# PECR (Peroxisomal trans-2-enoyl-CoA reductase), Chlorocebus sabaeus

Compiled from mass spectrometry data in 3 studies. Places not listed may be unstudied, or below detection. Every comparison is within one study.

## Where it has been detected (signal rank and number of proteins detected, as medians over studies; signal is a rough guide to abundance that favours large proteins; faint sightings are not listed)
Vero E6 cells (Chlorocebus sabaeus with Severe acute respiratory syndrome coronavirus 2)	no. 2900 of 5300 (2 studies, 2300 to 3600)
COS-7 cells	no. 4000 of 7900 (1 study)
Vero E6 cells	no. 3700 of 6100 (1 study)